== MCM5 DNA replication licensing factor MCM5, Canis lupus ==

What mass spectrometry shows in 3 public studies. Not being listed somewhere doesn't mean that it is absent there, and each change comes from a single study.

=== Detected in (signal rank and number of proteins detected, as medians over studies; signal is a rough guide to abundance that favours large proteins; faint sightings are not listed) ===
MDCK cells (Canis lupus familiaris with Influenza A virus)	#440 of 1300 (1 study)
SI-6 cells (Canis lupus familiaris with Influenza A virus)	#500 of 1300 (1 study)
endothelial colony-forming cells	#2500 of 7200 (1 study)

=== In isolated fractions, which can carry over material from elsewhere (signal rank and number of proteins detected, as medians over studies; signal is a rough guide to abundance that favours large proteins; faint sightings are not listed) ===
dog uterine stromal cells, extracellular vesicles	#400 of 2200 (1 study)